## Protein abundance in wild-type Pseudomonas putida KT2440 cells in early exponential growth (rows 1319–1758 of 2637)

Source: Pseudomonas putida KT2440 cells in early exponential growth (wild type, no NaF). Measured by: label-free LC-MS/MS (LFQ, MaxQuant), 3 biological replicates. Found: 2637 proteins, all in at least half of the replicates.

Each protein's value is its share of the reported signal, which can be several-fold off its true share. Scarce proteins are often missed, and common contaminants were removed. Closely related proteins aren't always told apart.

| rank | gene | description | share (ppm) |
| --- | --- | --- | --- |
| 1319 | gltP | Probable proton/glutamate-aspartate symporter | 81 |
| 1320 | rmlC | dTDP-4-dehydrorhamnose 3,5-epimerase | 81 |
| 1321 | PP_0149 | DUF4105 domain-containing protein | 80 |
| 1322 | PP_2323 | N-acetyltransferase domain-containing protein | 80 |
| 1323 | estC | Carboxylesterase | 80 |
| 1324 | PP_3242 | GGDEF domain protein | 80 |
| 1325 | gltD | Glutamate synthase (NADPH) beta subunit | 80 |
| 1326 | PP_0756 | PlsC domain-containing protein | 80 |
| 1327 | glpR | DNA-binding transcriptional repressor-GlpR-glycerol-3-phosphate | 80 |
| 1328 | PP_4393 | Putative chemotaxis protein | 80 |
| 1329 | pepP | Proline aminopeptidase P II | 80 |
| 1330 | PP_5550 | DUF4325 domain-containing protein | 80 |
| 1331 | pilH | Protein PilH | 80 |
| 1332 | PP_1932 | DUF2321 domain-containing protein | 80 |
| 1333 | PP_1962 | Site-specific recombinase, phage integrase family | 79 |
| 1334 | coq7 | 3-demethoxyubiquinol 3-hydroxylase | 79 |
| 1335 | mfd | Transcription-repair-coupling factor | 79 |
| 1336 | PP_4218 | Lipase/esterase family protein | 79 |
| 1337 | mtnA | Methylthioribose-1-phosphate isomerase | 79 |
| 1338 | PP_2355 | Response regulator receiver protein | 79 |
| 1339 | trmJ | tRNA (cytidine/uridine-2-O-)-methyltransferase TrmJ | 79 |
| 1340 | PP_0949 | Nucleotide-binding protein PP_0949 | 79 |
| 1341 | potA | Spermidine/putrescine import ATP-binding protein PotA | 79 |
| 1342 | PP_3547 | Putative NAD(P)-binding oxidoreductase with NAD(P)-binding Rossmann-fold domain | 78 |
| 1343 | PP_2306 | Lipoprotein | 78 |
| 1344 | mexB | Efflux pump membrane transporter | 78 |
| 1345 | tas | Putative NAD(P)-linked reductase | 78 |
| 1346 | clpS | ATP-dependent Clp protease adapter protein ClpS | 78 |
| 1347 | PP_0111 | Electron transport protein SCO1/SenC | 78 |
| 1348 | PP_1078 | Putative ABC transporter, ATP-binding protein | 78 |
| 1349 | hyi | Hydroxypyruvate isomerase | 78 |
| 1350 | rsmC | Ribosomal RNA small subunit methyltransferase C | 78 |
| 1351 | yafJ | Putative amidotransferase | 77 |
| 1352 | paaY | Detoxifying thioesterase of the phenylacetate degradation pathway | 77 |
| 1353 | PP_3135 | Putative Glycosyl transferase | 77 |
| 1354 | PP_0501 | NAD-dependent epimerase/dehydratase family protein | 77 |
| 1355 | ycfJ | Putative regulator of flagellation | 77 |
| 1356 | nadB | L-aspartate oxidase | 77 |
| 1357 | selD | Selenide, water dikinase | 77 |
| 1358 | sad-II | NAD+-dependent succinate semialdehyde dehydrogenase | 77 |
| 1359 | PP_0318 | DUF904 domain-containing protein | 77 |
| 1360 | PP_1519 | Putative Lipoprotein | 76 |
| 1361 | pabC | 4-amino-4-deoxychorismate lyase | 76 |
| 1362 | PP_5042 | Fe-S-oxidoreductase | 76 |
| 1363 | PP_5516 | Uncharacterized protein | 76 |
| 1364 | PP_3249 | Putative oxidoreductase | 76 |
| 1365 | PP_4692 | Aminotransferase | 76 |
| 1366 | ftsE | Cell division ATP-binding protein FtsE | 76 |
| 1367 | PP_3627 | Uncharacterized protein | 76 |
| 1368 | PP_3896 | Transcriptional regulator, Cro/CI family | 76 |
| 1369 | endA | Endonuclease I | 76 |
| 1370 | csdA | Probable cysteine desulfurase | 75 |
| 1371 | metW | Methionine biosynthesis protein MetW | 75 |
| 1372 | cysE | Serine O-acetyltransferase | 75 |
| 1373 | flhF | Flagellar biosynthesis protein FlhF | 75 |
| 1374 | yffB | Putative glutathione-dependent thiol reductase | 75 |
| 1375 | PP_2184 | Putative Formate dehydrogenase, beta subunit | 75 |
| 1376 | gtsD | Mannose/glucose ABC transporter-ATP binding subunit | 75 |
| 1377 | PP_0052 | Beta-lactamase domain protein, putative hydrolase | 75 |
| 1378 | leuD | 3-isopropylmalate dehydratase small subunit | 74 |
| 1379 | PP_1968 | TetR family transcriptional regulator | 74 |
| 1380 | PP_1347 | Glutathione S-transferase family protein | 74 |
| 1381 | PP_2536 | Glutathione S-transferase family protein | 74 |
| 1382 | PP_5399 | Uncharacterized protein | 74 |
| 1383 | ybgI | Putative metal-binding hydrolase-oxidase enzyme | 74 |
| 1384 | PP_2296 | MarR family transcriptional regulator | 74 |
| 1385 | ggt | Glutathione hydrolase proenzyme | 73 |
| 1386 | PP_4583 | Putative Peptidase | 73 |
| 1387 | PP_2182 | ProQ domain-containing protein | 73 |
| 1388 | ihfB | Integration host factor subunit beta | 73 |
| 1389 | PP_1209 | Cold-shock protein | 73 |
| 1390 | hutF | Probable formiminoglutamate deiminase | 73 |
| 1391 | pqqB | Coenzyme PQQ synthesis protein B | 73 |
| 1392 | hemF | Oxygen-dependent coproporphyrinogen-III oxidase | 73 |
| 1393 | tdcG-I | L-serine dehydratase | 73 |
| 1394 | PP_0909 | Peptidase_M75 domain-containing protein | 72 |
| 1395 | waaF | ADP-heptose:LPS heptosyltransferase II | 72 |
| 1396 | PP_4570 | Asp_Arg_Hydrox domain-containing protein | 72 |
| 1397 | PP_2310 | Methyl-accepting chemotaxis transducer | 72 |
| 1398 | ppkB | Polyphosphate kinase 2 | 72 |
| 1399 | codA | Cytosine deaminase / isoguanine deaminase | 72 |
| 1400 | cobH | Precorrin-8X methylmutase | 72 |
| 1401 | surE | 5'-nucleotidase SurE | 72 |
| 1402 | PP_0097 | DNA-binding protein | 72 |
| 1403 | fruK | Phosphofructokinase | 71 |
| 1404 | PP_2330 | ATP-grasp domain-containing protein | 71 |
| 1405 | PP_3720 | Putative NAD(P)H quinone oxidoreductase | 71 |
| 1406 | PP_0858 | Putative methionine/glutamine aminotransferase | 71 |
| 1407 | yeaE | Methylglyoxal reductase | 71 |
| 1408 | yfhM | Alpha-2-macroglobulin | 71 |
| 1409 | pth | Peptidyl-tRNA hydrolase | 71 |
| 1410 | PP_2002 | Putative enzyme | 71 |
| 1411 | flgE | Flagellar hook protein FlgE | 71 |
| 1412 | PP_2016 | DUF2797 domain-containing protein | 70 |
| 1413 | PP_5311 | Putative signal transduction protein | 70 |
| 1414 | eutB | Ethanolamine ammonia-lyase large subunit | 70 |
| 1415 | creA | Creatinase | 70 |
| 1416 | ttgB | Probable efflux pump membrane transporter TtgB | 70 |
| 1417 | colR | DNA-binding response regulator | 70 |
| 1418 | nudC | NAD-capped RNA hydrolase NudC | 70 |
| 1419 | murB | UDP-N-acetylenolpyruvoylglucosamine reductase | 69 |
| 1420 | PP_5350 | Transcriptional regulator, RpiR family | 69 |
| 1421 | PP_4260 | FixH family protein | 69 |
| 1422 | PP_1752 | Polyphosphate kinase-2-related domain-containing protein | 69 |
| 1423 | tsaB | tRNA threonylcarbamoyladenosine biosynthesis protein TsaB | 69 |
| 1424 | fadD-II | Long-chain-fatty-acid/CoA ligase | 68 |
| 1425 | PP_4911 | ABC_trans_aux domain-containing protein | 68 |
| 1426 | ttg2E | Toluene-tolerance protein | 68 |
| 1427 | tsaC | Threonylcarbamoyl-AMP synthase | 68 |
| 1428 | PP_2297 | Putative integrative genetic element Ppu40, integrase | 68 |
| 1429 | PP_2827 | Alcohol dehydrogenase, zinc-containing | 68 |
| 1430 | PP_1122 | OmpA family protein | 68 |
| 1431 | PP_4224 | Sensor protein QseC | 68 |
| 1432 | PP_4765 | NAD(FAD)-utilizing dehydrogenase | 68 |
| 1433 | PP_3100 | Type VI secretion protein | 68 |
| 1434 | wbpY | Glycosyl transferase WbpY | 68 |
| 1435 | exbB | Biopolymer transport protein ExbB | 67 |
| 1436 | uvrY | Two-componenent system BarA/UvrY-regulatory subunit | 67 |
| 1437 | apaG | Protein ApaG | 67 |
| 1438 | quiP | Acyl-homoserine lactone acylase QuiP | 67 |
| 1439 | PP_4686 | Putative lipoprotein | 67 |
| 1440 | gcd | Quinoprotein glucose dehydrogenase | 67 |
| 1441 | PP_1204 | Putative Lipoprotein | 67 |
| 1442 | PP_3703 | Uncharacterized protein | 67 |
| 1443 | moaD | Molybdopterin synthase sulfur carrier subunit | 67 |
| 1444 | PP_2258 | Sensory box protein | 67 |
| 1445 | PP_4923 | Outer membrane efflux protein | 66 |
| 1446 | rlmG | Ribosomal RNA large subunit methyltransferase G | 66 |
| 1447 | estB | Carboxylesterase 2 | 66 |
| 1448 | PP_5469 | Putative SAM-dependent methyltransferase | 66 |
| 1449 | PP_1865 | Transposase | 66 |
| 1450 | PP_4342 | Flagellar synthesis regulator, putative ATPase | 66 |
| 1451 | PP_1515 | Transcriptional regulator, tetR family | 66 |
| 1452 | Nuh | Ribonucleoside hydrolase | 66 |
| 1453 | dgt | Deoxyguanosinetriphosphate triphosphohydrolase-like protein | 66 |
| 1454 | PP_5057 | Peptidase, M23/M37 family | 66 |
| 1455 | PP_5487 | Uncharacterized protein | 66 |
| 1456 | bioD | ATP-dependent dethiobiotin synthetase BioD | 66 |
| 1457 | spoT | Guanosine-3,5-bis(diphosphate) 3-diphosphatase | 66 |
| 1458 | PP_2413 | GGDEF family protein | 66 |
| 1459 | PP_5154 | Putative Oxidoreductase, FAD-binding | 66 |
| 1460 | ybeY | Endoribonuclease YbeY | 66 |
| 1461 | PP_5273 | Putative Oxidoreductase | 65 |
| 1462 | gmhA | Phosphoheptose isomerase | 65 |
| 1463 | PP_0725 | Conserved hypothetical TPR repeat protein | 65 |
| 1464 | PP_5451 | Uncharacterized protein | 65 |
| 1465 | glnQ | Glutamine transport ATP-binding protein GlnQ | 65 |
| 1466 | PP_5345 | Acetyltransferase, GNAT family | 65 |
| 1467 | PP_3649 | Transcriptional regulator, GntR family | 65 |
| 1468 | PP_2573 | VOC domain-containing protein | 65 |
| 1469 | mcpQ | Methyl-accepting chemotaxis protein McpQ | 65 |
| 1470 | PP_4834 | SPFH domain/Band 7 family protein | 65 |
| 1471 | PP_5648 | Lipoprotein | 65 |
| 1472 | hflX | GTPase HflX | 65 |
| 1473 | PP_1135 | Uncharacterized protein | 65 |
| 1474 | lexA1 | LexA repressor 1 | 64 |
| 1475 | PP_0256 | Putative oxidoreductase | 64 |
| 1476 | PP_3406 | Acetyltransferase, GNAT family | 64 |
| 1477 | murU | N-acetylmuramate alpha-1-phosphate uridylyltransferase | 64 |
| 1478 | PP_2568 | Ring-cleaving dioxygenase | 64 |
| 1479 | PP_1721 | Putative phosphoserine phosphatase | 64 |
| 1480 | PP_5661 | Putative lipoprotein | 64 |
| 1481 | PP_1964 | Putative dGMP, dTMP, dhydroxyCMP kinase | 64 |
| 1482 | PP_4799 | Putative Muramoyltetrapeptide carboxypeptidase | 64 |
| 1483 | PP_2628 | Uncharacterized ABC transporter ATP-binding protein HI_1051 | 64 |
| 1484 | PP_5113 | Predicted Zn-dependent peptidases | 64 |
| 1485 | folB | 7,8-dihydroneopterin aldolase | 64 |
| 1486 | PP_4732 | Polyketide_cyc domain-containing protein | 64 |
| 1487 | rsmJ | Ribosomal RNA small subunit methyltransferase J | 64 |
| 1488 | PP_2379 | Putative cytochrome oxidase biogenesis protein | 64 |
| 1489 | PP_2238 | Putative metallopeptidase | 64 |
| 1490 | truA | tRNA pseudouridine synthase A | 63 |
| 1491 | PP_2333 | GntR family transcriptional regulator | 63 |
| 1492 | fliM | Flagellar motor switch protein FliM | 63 |
| 1493 | PP_3146 | Putative Oxidoreductase | 63 |
| 1494 | PP_3289 | Acetyltransferase, GNAT family | 63 |
| 1495 | PP_1392 | Putative NAD-binding protein | 63 |
| 1496 | PP_3742 | Glutathione S-transferase family protein | 62 |
| 1497 | fliK | Flagellar hook-length control protein FliK | 62 |
| 1498 | pvdN | Pyoverdine biosynthesis related protein | 62 |
| 1499 | mucB | Sigma factor AlgU regulatory protein MucB | 62 |
| 1500 | pucL | 2-oxo-4-hydroxy-4-carboxy-5-ureidoimidazoline decarboxylase | 62 |
| 1501 | rhlB | ATP-dependent RNA helicase RhlB | 62 |
| 1502 | putP | Sodium/proline symporter | 62 |
| 1503 | zinU | p-loop guanosine triphosphatase-dependent zinc chaperone | 62 |
| 1504 | PP_3067 | PIN_8 domain-containing protein | 62 |
| 1505 | PP_5157 | Solute-binding protein family 3/N-terminal domain-containing protein | 62 |
| 1506 | PP_4115 | Secretin_N domain-containing protein | 62 |
| 1507 | hsdR | Type I restriction enzyme EcoAI R protein | 62 |
| 1508 | maa | Maltose acetyltransferase | 62 |
| 1509 | pxpA2 | 5-oxoprolinase subunit A 2 | 62 |
| 1510 | PP_2475 | Transcriptional regulator, TetR family | 62 |
| 1511 | PP_0120 | High-affinity zinc uptake system protein ZnuA | 62 |
| 1512 | glk | Glucokinase | 61 |
| 1513 | PP_4932 | Putative D-arabinose 1-dehydrogenase | 61 |
| 1514 | PP_1398 | Flavin_Reduct domain-containing protein | 61 |
| 1515 | PP_1549 | Transcriptional regulator, Cro/CI family | 61 |
| 1516 | PP_1357 | DUF481 domain-containing protein | 61 |
| 1517 | PP_5010 | Polyhydroxyalkanoic acid system protein | 61 |
| 1518 | pvdA | L-ornithine 5-monooxygenase | 61 |
| 1519 | PP_1691 | Glutamate synthase [NADPH] large chain | 61 |
| 1520 | cheZ | Protein phosphatase CheZ | 61 |
| 1521 | pxpA1 | 5-oxoprolinase subunit A 1 | 61 |
| 1522 | nudJ | Phosphatase NudJ | 61 |
| 1523 | pqqC | Pyrroloquinoline-quinone synthase | 61 |
| 1524 | PP_3581 | cyclic-guanylate-specific phosphodiesterase | 60 |
| 1525 | phaK | Phenylacetic acid-specific porin | 60 |
| 1526 | PP_1412 | 3-hydroxyisobutyryl-CoA hydrolase | 60 |
| 1527 | PP_5477 | Uncharacterized protein | 60 |
| 1528 | glaH | Glutarate 2-hydroxylase | 60 |
| 1529 | PP_4689 | Heme/hemin ABC transporter, periplasmic heme/hemin-binding protein | 60 |
| 1530 | PP_2853 | Transporter | 60 |
| 1531 | hutG | N-formylglutamate deformylase | 60 |
| 1532 | PP_5202 | Cell division protein ZapA | 60 |
| 1533 | PP_5229 | DUF484 family protein | 60 |
| 1534 | moaE | Molybdopterin synthase catalytic subunit | 60 |
| 1535 | PP_4961 | Putative Lipoprotein | 60 |
| 1536 | yajD | Putative endonuclease | 59 |
| 1537 | PP_4871 | Cytokinin riboside 5-monophosphate phosphoribohydrolase | 59 |
| 1538 | PP_3680 | OLD protein-like TOPRIM domain-containing protein | 59 |
| 1539 | PP_4937 | Toluene tolerance protein | 59 |
| 1540 | fadE | Acyl-coenzyme A dehydrogenase | 59 |
| 1541 | PP_1454 | Gamma carbonic anhydrase family protein | 59 |
| 1542 | PP_3332 | Putative cytochrome c-type protein | 59 |
| 1543 | panE | 2-dehydropantoate 2-reductase | 59 |
| 1544 | moaC | Cyclic pyranopterin monophosphate synthase | 58 |
| 1545 | PP_3404 | AB hydrolase-1 domain-containing protein | 58 |
| 1546 | PP_4554 | Activator of Hsp90 ATPase homologue 1/2-like C-terminal domain-containing protein | 58 |
| 1547 | cumA | Multicopper oxidase | 58 |
| 1548 | hrpA | ATP-dependent helicase HrpA | 58 |
| 1549 | PP_0550 | NAD(P)-bd_dom domain-containing protein | 58 |
| 1550 | PP_3444 | Glyoxalase family protein | 58 |
| 1551 | PP_4540 | Hydrolase, alpha/beta fold family | 57 |
| 1552 | PP_5495 | Uncharacterized protein | 57 |
| 1553 | pdxA | 4-hydroxythreonine-4-phosphate dehydrogenase | 57 |
| 1554 | recQ | DNA helicase | 57 |
| 1555 | PP_3544 | Transcriptional regulator, GntR family | 57 |
| 1556 | PP_1842 | Glutamine amidotransferase, class I | 57 |
| 1557 | PP_5034 | Uncharacterized 21.2 kDa protein in hutC 3'region | 57 |
| 1558 | PP_4704 | DUF748 domain-containing protein | 57 |
| 1559 | thiO | Glycine oxidase | 57 |
| 1560 | PP_4940 | Putative glycosyltransferase | 57 |
| 1561 | PP_3454 | Putative transcriptional regulatory protein | 57 |
| 1562 | PP_1961 | Uncharacterized protein | 57 |
| 1563 | PP_0820 | GCN5-related N-acetyltransferase | 57 |
| 1564 | yheS | Putative of ABC superfamily informational factor: ATP-binding components | 57 |
| 1565 | mucA | Sigma factor AlgU negative regulatory protein | 57 |
| 1566 | cusF | Probable exported copper efflux protein | 57 |
| 1567 | PP_3330 | Putative Outer membrane ferric siderophore receptor | 56 |
| 1568 | PP_1832 | Putative Oxidase | 56 |
| 1569 | PP_2189 | DUF883 domain-containing protein | 56 |
| 1570 | PP_5252 | Amidohydro_3 domain-containing protein | 56 |
| 1571 | PP_4910 | Histidine kinase | 56 |
| 1572 | rluA | Pseudouridine synthase | 56 |
| 1573 | PP_2995 | Putative DNA topology modulation kinase FlaR | 56 |
| 1574 | PP_0512 | Lipoprotein | 56 |
| 1575 | uppS | Ditrans,polycis-undecaprenyl-diphosphate synthase ((2E,6E)-farnesyl-diphosphate specific) | 56 |
| 1576 | PP_0599 | Paraquat-inducible protein B | 56 |
| 1577 | PP_3997 | Putative Glycosyl transferase | 56 |
| 1578 | PP_3435 | Cyclic-guanylate-specific phosphodiesterase | 56 |
| 1579 | PP_4786 | DUF1820 family protein | 56 |
| 1580 | xseA | Exodeoxyribonuclease 7 large subunit | 55 |
| 1581 | PP_0748 | DUF6016 domain-containing protein | 55 |
| 1582 | sspA | Stringent starvation protein A | 55 |
| 1583 | pcaD | 3-oxoadipate enol-lactonase 2 | 55 |
| 1584 | PP_2018 | BNR domain protein | 55 |
| 1585 | PP_3107 | DUF1795 domain-containing protein | 55 |
| 1586 | PP_0694 | Chromosome partitioning protein | 55 |
| 1587 | PP_4616 | YebG family protein | 55 |
| 1588 | PP_3093 | Type VI secretion system baseplate subunit TssK | 55 |
| 1589 | ampC | Beta-lactamase | 55 |
| 1590 | ruvC | Crossover junction endodeoxyribonuclease RuvC | 55 |
| 1591 | lolB | Outer-membrane lipoprotein LolB | 54 |
| 1592 | PP_0641 | Uncharacterized protein | 54 |
| 1593 | prpD | 2-methylcitrate dehydratase | 54 |
| 1594 | ung | Uracil-DNA glycosylase | 54 |
| 1595 | PP_0357 | Glycine cleavage system transcriptional repressor | 54 |
| 1596 | ghrB | 2-ketoaldonate reductase / hydroxypyruvate/glyoxylate reductase | 54 |
| 1597 | PP_5112 | Putative processin peptidase | 54 |
| 1598 | lrp | DNA-binding transcriptional dual regulator, leucine-binding | 54 |
| 1599 | PP_1056 | Putative Iron-chelator utilization protein | 54 |
| 1600 | ppc | Phosphoenolpyruvate carboxylase | 54 |
| 1601 | PP_0939 | Carbon-nitrogen hydrolase family protein | 54 |
| 1602 | hisE | Phosphoribosyl-ATP pyrophosphatase | 54 |
| 1603 | osmC | Stress-induced peroxiredoxin, lipoyl-dependent peroxidase | 53 |
| 1604 | dsbC | Thiol:disulfide interchange protein | 53 |
| 1605 | PP_0053 | Putative sulfide:quinone oxidoreductase | 53 |
| 1606 | gabD-II | Succinate-semialdehyde dehydrogenase (NADP+) | 53 |
| 1607 | prpE | Propionyl-CoA synthetase | 53 |
| 1608 | aroQ1 | 3-dehydroquinate dehydratase 1 | 53 |
| 1609 | PP_4669 | OmpA family protein | 53 |
| 1610 | PP_3699 | Uncharacterized protein | 53 |
| 1611 | nuoH | NADH-quinone oxidoreductase subunit H | 53 |
| 1612 | PP_4107 | Transcriptional regulator, LysR family | 53 |
| 1613 | sdhE | FAD assembly factor SdhE | 53 |
| 1614 | hprA | Glycerate dehydrogenase | 53 |
| 1615 | htpX | Protease HtpX | 53 |
| 1616 | ruvB | Holliday junction branch migration complex subunit RuvB | 53 |
| 1617 | PP_2884 | XRE family transcriptional regulator | 53 |
| 1618 | iscS-II | Cysteine desulfurase | 53 |
| 1619 | tusD | Sulfur transfer protein complex, TusD subunit | 52 |
| 1620 | PP_3536 | Uncharacterized protein | 52 |
| 1621 | PP_5090 | Putative cell division protein | 52 |
| 1622 | PP_3823 | Cytochrome c-type protein | 52 |
| 1623 | treY | Maltooligosyl trehalose synthase | 52 |
| 1624 | PP_4555 | YCII domain-containing protein | 52 |
| 1625 | PP_0094 | 5-nucleotidase | 52 |
| 1626 | pvdP | Pyoverdine biosynthesis related protein | 52 |
| 1627 | PP_4542 | Putative ABC transporter, ATP-binding protein/permease protein | 52 |
| 1628 | gstB | Glutathione S-transferase reducing arsenate to arsenite | 52 |
| 1629 | PP_0614 | Putative N-carbamoyl-beta-alanine amidohydrolase/allantoine amidohydrolase 1 | 52 |
| 1630 | PP_3558 | Putative Amino acid transporter, periplasmic amino acid-binding protein | 52 |
| 1631 | ruvA | Holliday junction branch migration complex subunit RuvA | 52 |
| 1632 | PP_3761 | Histidine kinase | 52 |
| 1633 | PP_2185 | Formate dehydrogenase | 52 |
| 1634 | PP_1824 | Smr domain protein | 52 |
| 1635 | cadA-II | Cadmium translocating P-type ATPase | 51 |
| 1636 | rpoS | RNA polymerase sigma factor RpoS | 51 |
| 1637 | rlmJ | Ribosomal RNA large subunit methyltransferase J | 51 |
| 1638 | cbcV | Choline / betaine / carnitine ABC transporter-ATP binding subunit | 51 |
| 1639 | PP_2183 | NADH-quinone oxidoreductase subunit E | 51 |
| 1640 | ubiK | Ubiquinone biosynthesis accessory factor UbiK | 51 |
| 1641 | PP_4508 | Putative transcriptional regulator, AraC family | 51 |
| 1642 | PP_5529 | Putative epimerase | 51 |
| 1643 | PP_4154 | Putative class 3 aminotransferase | 51 |
| 1644 | PP_4780 | Putative Acyl-CoA dehydrogenase | 51 |
| 1645 | PP_3237 | Universal stress protein family | 51 |
| 1646 | PP_2144 | Transcriptional regulator, TetR family | 50 |
| 1647 | PP_2232 | XRE family transcriptional regulator | 50 |
| 1648 | PP_4959 | Diguanylate cyclase | 50 |
| 1649 | PP_1442 | Inhibitor_I42 domain-containing protein | 50 |
| 1650 | PP_3554 | Acyl-CoA dehydrogenase family protein | 50 |
| 1651 | yqhD | Alcohol dehydrogenase, NAD(P)-dependent | 50 |
| 1652 | PP_4030 | Enoyl-CoA hydratase/isomerase family protein | 50 |
| 1653 | PP_5209 | Flagellar protein FliL | 50 |
| 1654 | zwf | Glucose-6-phosphate 1-dehydrogenase | 50 |
| 1655 | PP_4556 | SnoaL-like domain-containing protein | 49 |
| 1656 | PP_0971 | SnoaL-like domain-containing protein | 49 |
| 1657 | vdlD | Protein VdlD | 49 |
| 1658 | yggW | Heme chaperone HemW | 49 |
| 1659 | PP_5305 | Epimerase/dehydratase-related protein | 49 |
| 1660 | nikA | Nickel ABC transporter periplasmic binding protein | 49 |
| 1661 | folA | Dihydrofolate reductase | 49 |
| 1662 | PP_0140 | MlaD domain-containing protein | 49 |
| 1663 | yrdA | Uncharacterized protein | 49 |
| 1664 | PP_1928 | Protein-tyrosine-phosphatase | 49 |
| 1665 | dusB | tRNA-dihydrouridine synthase B | 49 |
| 1666 | PP_1262 | LysR family transcriptional regulator | 49 |
| 1667 | tpm | Thiopurine S-methyltransferase | 49 |
| 1668 | mreC | Cell shape-determining protein MreC | 49 |
| 1669 | PP_2166 | Anti-anti-sigma factor | 49 |
| 1670 | PP_1644 | NAD(P)H dehydrogenase (Quinone) | 49 |
| 1671 | had | Putative (S)-2-haloacid dehalogenase | 49 |
| 1672 | trmL | tRNA (cytidine(34)-2-O)-methyltransferase | 49 |
| 1673 | cysA | Sulfate/thiosulfate import ATP-binding protein CysA | 49 |
| 1674 | treSB | Maltokinase | 49 |
| 1675 | coaX | Type III pantothenate kinase | 48 |
| 1676 | PP_5587 | DUF560 domain-containing protein | 48 |
| 1677 | PP_0139 | Putative Lipoprotein | 48 |
| 1678 | PP_5094 | Pyridoxal phosphate homeostasis protein | 48 |
| 1679 | cmoB | tRNA U34 carboxymethyltransferase | 48 |
| 1680 | PP_4521 | Putative aerotaxis receptor | 48 |
| 1681 | PP_2907 | DNA-binding response regulator | 48 |
| 1682 | fecA | Outer membrane ferric citrate porin | 48 |
| 1683 | PP_1983 | PAS/PAC/GAF sensor-containing diguanylate cyclase/phosphodiesterase | 48 |
| 1684 | PP_3241 | DUF4142 domain-containing protein | 48 |
| 1685 | ftsI | Peptidoglycan D,D-transpeptidase FtsI | 48 |
| 1686 | PP_4231 | Putative Xanthine dehydrogenase accessory factor | 48 |
| 1687 | PP_1232 | Putative beta-barrel assembly-enhancing protease | 48 |
| 1688 | rpoE | RNA polymerase sigma factor | 48 |
| 1689 | PP_2507 | Oxidoreductase, short-chain dehydrogenase/reductase family | 48 |
| 1690 | rimI | [Ribosomal protein S18]-alanine N-acetyltransferase | 48 |
| 1691 | PP_4695 | Histidine kinase | 48 |
| 1692 | PP_1646 | Putative Thioredoxin | 48 |
| 1693 | PP_2945 | Histidine kinase | 48 |
| 1694 | PP_0058 | Putative 1-acyl-sn-glycerol-3-phosphate acyltransferase | 48 |
| 1695 | PP_3989 | DNA (cytosine-5-)-methyltransferase | 48 |
| 1696 | betA-I | Choline dehydrogenase | 47 |
| 1697 | PP_1372 | AAA domain-containing protein | 47 |
| 1698 | PP_2930 | Putative L-serine dehydratase | 47 |
| 1699 | pta | Phosphate acetyltransferase | 47 |
| 1700 | ptxD | Putative phosphonate dehydrogenase | 47 |
| 1701 | PP_4943 | Putative Glycosyl transferase | 47 |
| 1702 | pcaR | Transcription regulatory protein (Pca regulon) | 47 |
| 1703 | PP_3506 | Magnesium chelatase, subunit ChII | 47 |
| 1704 | PP_4177 | Pirin family protein | 47 |
| 1705 | PP_0262 | YiiD_C domain-containing protein | 47 |
| 1706 | anmK | Anhydro-N-acetylmuramic acid kinase | 47 |
| 1707 | ydiU | Protein nucleotidyltransferase YdiU | 47 |
| 1708 | eutC | Ethanolamine ammonia-lyase small subunit | 47 |
| 1709 | quiA | Quinate dehydrogenase (Quinone) | 47 |
| 1710 | puuE | Allantoinase | 47 |
| 1711 | apaH | Bis(5'-nucleosyl)-tetraphosphatase, symmetrical | 47 |
| 1712 | PP_4642 | Cyclic diguanosine monophosphate-binding protein | 47 |
| 1713 | hflD | High frequency lysogenization protein HflD homolog | 46 |
| 1714 | PP_3539 | Putative Transcriptional regulator | 46 |
| 1715 | PP_2484 | Transcriptional regulator, ArsR family | 46 |
| 1716 | cspA-I | Major cold shock protein | 46 |
| 1717 | rlmF | Ribosomal RNA large subunit methyltransferase F | 46 |
| 1718 | argE | Acetylornithine deacetylase | 46 |
| 1719 | PP_1492 | Histidine kinase | 46 |
| 1720 | PP_5400 | IrrE N-terminal-like domain-containing protein | 46 |
| 1721 | pdxB | Erythronate-4-phosphate dehydrogenase | 46 |
| 1722 | PP_4513 | Selenoprotein | 46 |
| 1723 | PP_0435 | Peptidase, M23/M37 family | 46 |
| 1724 | PP_0317 | Methyl-accepting chemotaxis transducer | 46 |
| 1725 | visC | Putative oxidoreductase involved in anerobic synthesis of ubiquinone, FAD/NAD(P)-binding domain | 46 |
| 1726 | mqo3 | Probable malate:quinone oxidoreductase 3 | 46 |
| 1727 | pabB | Aminodeoxychorismate synthase | 46 |
| 1728 | htrB | Lipid A biosynthesis lauroyltransferase | 46 |
| 1729 | PP_1113 | Pyridoxal-phosphate dependent enzyme family protein | 46 |
| 1730 | fliD | Flagellar hook-associated protein 2 | 46 |
| 1731 | cioA | Ubiquinol oxidase subunit I, cyanide insensitive | 45 |
| 1732 | paaH | 3-hydroxyadipyl-CoA dehydrogenase | 45 |
| 1733 | PP_3814 | Polyamine ABC transporter, periplasmic polyamine-binding protein | 45 |
| 1734 | cbpM | Chaperone modulatory protein CbpM | 45 |
| 1735 | PP_3148 | Putative Glutamine synthetase | 45 |
| 1736 | PP_2501 | Putative phage integrase | 45 |
| 1737 | PP_4633 | DUF1244 domain-containing protein | 45 |
| 1738 | PP_0166 | Membrane fusion protein (MFP) family protein | 45 |
| 1739 | dppD | Dipeptide ABC transporter-putative ATP binding subunit | 45 |
| 1740 | PP_3926 | Short-chain dehydrogenase | 45 |
| 1741 | lpd | Dihydrolipoyl dehydrogenase | 45 |
| 1742 | wbpZ | Glycosyl transferase | 45 |
| 1743 | PP_2331 | Inactive transglutaminase fused to 7 transmembrane helices | 45 |
| 1744 | PP_5210 | Alcohol dehydrogenase, zinc-containing | 45 |
| 1745 | PP_2083 | Putative Lipase | 44 |
| 1746 | petB | Cytochrome b | 44 |
| 1747 | dusA | tRNA-dihydrouridine(20/20a) synthase | 44 |
| 1748 | PP_3806 | Hydrolase, isochorismatase family | 44 |
| 1749 | PP_4032 | Outer membrane lipoprotein Blc | 44 |
| 1750 | PP_0497 | Transcriptional regulator, Cro/CI family | 44 |
| 1751 | PP_4785 | Sel1 repeat family protein | 44 |
| 1752 | PP_3094 | Type VI secretion system lipoprotein TssJ | 44 |
| 1753 | PP_2852 | Putative Sulfatase domain protein | 44 |
| 1754 | PP_1033 | Sulfatase domain protein | 44 |
| 1755 | hexR | HTH-type transcriptional regulator HexR | 44 |
| 1756 | tcdA | tRNA threonylcarbamoyladenosine dehydratase (T(6)A37 dehydratase) | 44 |
| 1757 | PP_1057 | Transcriptional regulator, PadR family | 44 |
| 1758 | cobB | Hydrogenobyrinate a,c-diamide synthase | 43 |